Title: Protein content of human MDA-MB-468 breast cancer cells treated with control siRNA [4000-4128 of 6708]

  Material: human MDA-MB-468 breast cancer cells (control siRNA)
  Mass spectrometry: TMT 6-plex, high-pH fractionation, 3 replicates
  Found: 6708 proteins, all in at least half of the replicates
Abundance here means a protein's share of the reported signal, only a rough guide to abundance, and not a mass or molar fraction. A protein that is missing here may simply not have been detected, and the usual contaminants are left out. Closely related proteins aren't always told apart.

rank	gene	protein	abundance (ppm)
4000	WDR70	WD repeat-containing protein 70	32
4001	RAC2	Ras-related C3 botulinum toxin substrate 2	32
4002	MRPL30	Large ribosomal subunit protein uL30m	32
4003	SLC5A6	Sodium-dependent multivitamin transporter	32
4004	NDUFB3	NADH dehydrogenase [ubiquinone] 1 beta subcomplex subunit 3	32
4005	INTS13	Integrator complex subunit 13	32
4006	NFATC2	Nuclear factor of activated T-cells, cytoplasmic 2	32
4007	ATP5MK	ATP synthase F(0) complex subunit k, mitochondrial	32
4008	MTCL2	Microtubule cross-linking factor 2	32
4009	ITPK1	Inositol-tetrakisphosphate 1-kinase	32
4010	MTX1	Metaxin-1	32
4011	SELENOO	Protein adenylyltransferase SelO, mitochondrial	32
4012	ATAT1	Alpha-tubulin N-acetyltransferase 1	32
4013	PPIP5K2	Inositol hexakisphosphate and diphosphoinositol-pentakisphosphate kinase 2	32
4014	SLC27A2	Long-chain fatty acid transport protein 2	32
4015	NISCH	Nischarin	31
4016	LRRC8D	Volume-regulated anion channel subunit LRRC8D	31
4017	NBEAL2	Neurobeachin-like protein 2	31
4018	BABAM2	BRISC and BRCA1-A complex member 2	31
4019	ING1	Inhibitor of growth protein 1	31
4020	HDAC7	Histone deacetylase 7	31
4021	STRA6	Receptor for retinol uptake STRA6	31
4022	CHD9	Chromodomain-helicase-DNA-binding protein 9	31
4023	NPTN	Neuroplastin	31
4024	MYSM1	Deubiquitinase MYSM1	31
4025	CEACAM1	Cell adhesion molecule CEACAM1	31
4026	TMEM161A	Transmembrane protein 161A	31
4027	TOP3B	DNA topoisomerase 3-beta-1	31
4028	FYTTD1	UAP56-interacting factor	31
4029	FNDC3B	Fibronectin type III domain-containing protein 3B	31
4030	ATR	Serine/threonine-protein kinase ATR	31
4031	MRPL21	Large ribosomal subunit protein bL21m	31
4032	ADAM10	Disintegrin and metalloproteinase domain-containing protein 10	31
4033	PDLIM2	PDZ and LIM domain protein 2	31
4034	TMEM209	Transmembrane protein 209	31
4035	METTL16	RNA N(6)-adenosine-methyltransferase METTL16	31
4036	RPP40	Ribonuclease P protein subunit p40	31
4037	ANAPC5	Anaphase-promoting complex subunit 5	31
4038	RPS6KA4	Ribosomal protein S6 kinase alpha-4	31
4039	NOP9	Nucleolar protein 9	31
4040	PISD	Phosphatidylserine decarboxylase proenzyme, mitochondrial	31
4041	SLC44A1	Choline transporter-like protein 1	31
4042	COA1	Cytochrome c oxidase assembly factor 1 homolog	31
4043	TMEM97	Sigma intracellular receptor 2	31
4044	ASF1A	Histone chaperone ASF1A	31
4045	COMMD9	COMM domain-containing protein 9	31
4046	MRPL4	Large ribosomal subunit protein uL4m	31
4047	HERC2	E3 ubiquitin-protein ligase HERC2	31
4048	PNPO	Pyridoxine-5'-phosphate oxidase	31
4049	RPL26L1	Ribosomal protein uL24-like	31
4050	SOWAHC	Ankyrin repeat domain-containing protein SOWAHC	31
4051	WARS2	Tryptophan--tRNA ligase, mitochondrial	31
4052	MAPKAPK3	MAP kinase-activated protein kinase 3	31
4053	PCNT	Pericentrin	31
4054	ITPR2	Inositol 1,4,5-trisphosphate-gated calcium channel ITPR2	31
4055	CDK2AP1	Cyclin-dependent kinase 2-associated protein 1	31
4056	ZNF217	Zinc finger protein 217	31
4057	APPL1	DCC-interacting protein 13-alpha	31
4058	INPP5K	Inositol polyphosphate 5-phosphatase K	31
4059	UBE2D1	Ubiquitin-conjugating enzyme E2 D1	31
4060	TJAP1	Tight junction-associated protein 1	31
4061	ZDHHC5	Palmitoyltransferase ZDHHC5	31
4062	RPP38	Ribonuclease P protein subunit p38	31
4063	ASCC1	Activating signal cointegrator 1 complex subunit 1	31
4064	GMNN	Geminin	30
4065	PMM1	Phosphomannomutase 1	30
4066	TUBGCP4	Gamma-tubulin complex component 4	30
4067	MSTO1	Protein misato homolog 1	30
4068	NME3	Nucleoside diphosphate kinase 3	30
4069	LRATD2	Protein LRATD2	30
4070	THADA	tRNA (32-2'-O)-methyltransferase regulator THADA	30
4071	CHTF18	Chromosome transmission fidelity protein 18 homolog	30
4072	TUBB2A	Tubulin beta-2A chain	30
4073	RRAS	Ras-related protein R-Ras	30
4074	ATP6V1F	V-type proton ATPase subunit F	30
4075	AAGAB	Alpha- and gamma-adaptin-binding protein p34	30
4076	CAMK1D	Calcium/calmodulin-dependent protein kinase type 1D	30
4077	SPDL1	Protein Spindly	30
4078	SEPTIN3	Neuronal-specific septin-3	30
4079	TSC2	Tuberin	30
4080	PCIF1	mRNA (2'-O-methyladenosine-N(6)-)-methyltransferase	30
4081	PPIL2	RING-type E3 ubiquitin-protein ligase PPIL2	30
4082	APOO	MICOS complex subunit MIC26	30
4083	PHLDB1	Pleckstrin homology-like domain family B member 1	30
4084	CRTAP	Cartilage-associated protein	30
4085	CD55	Complement decay-accelerating factor	30
4086	HSF1	Heat shock factor protein 1	30
4087	GTF2A2	Transcription initiation factor IIA subunit 2	30
4088	WDR4	tRNA (guanine-N(7)-)-methyltransferase non-catalytic subunit WDR4	30
4089	ECE1	Endothelin-converting enzyme 1	30
4090	NKTR	NK-tumor recognition protein	30
4091	UTP23	rRNA-processing protein UTP23 homolog	30
4092	YOD1	Ubiquitin thioesterase OTU1	30
4093	RER1	Protein RER1	30
4094	CTDSPL2	CTD small phosphatase-like protein 2	30
4095	SETX	Probable helicase senataxin	30
4096	PRKRIP1	PRKR-interacting protein 1	30
4097	CTSZ	Cathepsin Z	30
4098	GTF2H1	General transcription factor IIH subunit 1	30
4099	NPEPL1	Probable aminopeptidase NPEPL1	30
4100	FAM32A	Protein FAM32A	30
4101	PDSS2	All trans-polyprenyl-diphosphate synthase PDSS2	30
4102	SGSM3	Small G protein signaling modulator 3	30
4103	UBE2D3	Ubiquitin-conjugating enzyme E2 D3	30
4104	ARK2N	Protein ARK2N	30
4105	FECH	Ferrochelatase, mitochondrial	30
4106	PARS2	Probable proline--tRNA ligase, mitochondrial	30
4107	PHF8	Histone lysine demethylase PHF8	30
4108	PTMS	Parathymosin	30
4109	RASA2	Ras GTPase-activating protein 2	30
4110	CHKA	Choline kinase alpha	30
4111	WDR37	WD repeat-containing protein 37	30
4112	ITGB8	Integrin beta-8	30
4113	QRICH1	Transcriptional regulator QRICH1	30
4114	ECI2	Enoyl-CoA delta isomerase 2	30
4115	TOR3A	Torsin-3A	30
4116	CDK12	Cyclin-dependent kinase 12	30
4117	POP7	Ribonuclease P protein subunit p20	30
4118	TMEM63A	Mechanosensitive cation channel TMEM63A	30
4119	IPO8	Importin-8	29
4120	NDE1	Nuclear distribution protein nudE homolog 1	29
4121	NXN	Nucleoredoxin	29
4122	FBLN1	Fibulin-1	29
4123	DPY30	Protein dpy-30 homolog	29
4124	FADD	FAS-associated death domain protein	29
4125	BCKDK	Branched-chain alpha-ketoacid dehydrogenase kinase	29
4126	GRPEL2	GrpE protein homolog 2, mitochondrial	29
4127	FHL3	Four and a half LIM domains protein 3	29
4128	COMTD1	Catechol O-methyltransferase domain-containing protein 1	29